Title: Ubb – Polyubiquitin-B in Mus musculus

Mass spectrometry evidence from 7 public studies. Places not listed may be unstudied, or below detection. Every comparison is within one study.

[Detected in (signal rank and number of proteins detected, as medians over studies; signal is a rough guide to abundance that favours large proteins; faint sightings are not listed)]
  monocytic MDSCs — rank 210 of 1900 (1 study)
  NIH-3T3 cells — rank 2700 of 4300 (1 study)

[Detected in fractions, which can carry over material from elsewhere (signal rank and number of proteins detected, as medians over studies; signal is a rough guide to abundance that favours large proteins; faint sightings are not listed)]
  B16-F10 cells, extracellular vesicles — rank 1 of 1300 (1 study)
  Melan-A cells, extracellular vesicles — rank 3 of 830 (1 study)
  67NR cells, extracellular vesicles — rank 6 of 510 (1 study)
  testis, extracellular vesicles — rank 120 of 500 (1 study)

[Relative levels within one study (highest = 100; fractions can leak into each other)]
  fractions of 4T1 cells: small extracellular vesicles 100, motile vesicles 14, large extracellular vesicles 6

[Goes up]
  matrix vesicles isolated from extracellular matrix of MC3T3-E1 mouse osteoblast cultures; day 21 vs day 7 of osteogenic differentiation: 1.5-fold (n=3)

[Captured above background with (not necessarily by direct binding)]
  anti-Caveolin3 pull-downs from mouse cardiomyocyte cell culture vs anti-IgG pull-downs from mouse cardiomyocyte cell culture; Caveolin3 pull-down vs IgG control: 3.2-fold (n=6)

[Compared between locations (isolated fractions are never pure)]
  extracellular vesicles from mouse 4T1 breast cancer cells; MoVes vs small EVs: 6.4-fold lower (n=3)